Title: pyrDB (Dihydroorotate dehydrogenase B (NAD(+)), catalytic subunit), Streptococcus pneumoniae

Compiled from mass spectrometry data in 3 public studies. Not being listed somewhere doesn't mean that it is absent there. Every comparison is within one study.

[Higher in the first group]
  SPD_0839 overexpression vs empty plasmid control, in Streptococcus pneumoniae serotype 2 strain D39 cells: 3.5-fold (n=3)

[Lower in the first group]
  in vivo-mimicking metal medium (IVM-CDM) vs standard CDM, in Streptococcus pneumoniae strain BHN100 cultured to exponential phase: 12-fold (n=3)
  RPMI with glucose vs serum, in cultures of Streptococcus pneumoniae strain 947: 1.7-fold (n=6)
  RPMI with galactose vs serum, in cultures of Streptococcus pneumoniae strain 947: 1.9-fold (n=6)